## SusD homolog (BT_2559), Bacteroides thetaiotaomicron

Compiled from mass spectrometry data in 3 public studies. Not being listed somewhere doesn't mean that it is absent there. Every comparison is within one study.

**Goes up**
Bacteroides thetaiotaomicron VPI-5482 cultures in minimal medium | egg-white protein vs glucose as sole carbon source | quantified only in Egg white (n=3)
Bacteroides thetaiotaomicron VPI-5482 cultures in minimal medium | mucin vs glucose as sole carbon source | quantified only in Mucin (n=3)

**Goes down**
outer membrane vesicles from cultures of Bacteroides thetaiotaomicron VPI-5482 | glucose-6-phosphate dehydrogenase (BT1221) deletion vs wild type | 3.9× (n=5)
whole cells of Bacteroides thetaiotaomicron VPI-5482 | ppGpp0 in rokA deletion vs rokA deletion alone | 1.7× (n=5)